Title: Aedes aegypti 5565637 26S proteasome non-ATPase regulatory subunit 13

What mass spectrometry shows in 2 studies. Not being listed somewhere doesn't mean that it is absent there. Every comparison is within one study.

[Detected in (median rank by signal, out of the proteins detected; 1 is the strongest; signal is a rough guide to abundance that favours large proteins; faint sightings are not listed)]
• embryo (Aedes aegypti with Wolbachia pipientis)	#380 of 1000 (1 study)
• Aag-2 cells	#480 of 1400 (1 study)
• testis (Aedes aegypti with Wolbachia pipientis)	#760 of 2400 (1 study)
• Aag-2 cells (Aedes aegypti with Chikungunya virus)	#690 of 1300 (1 study)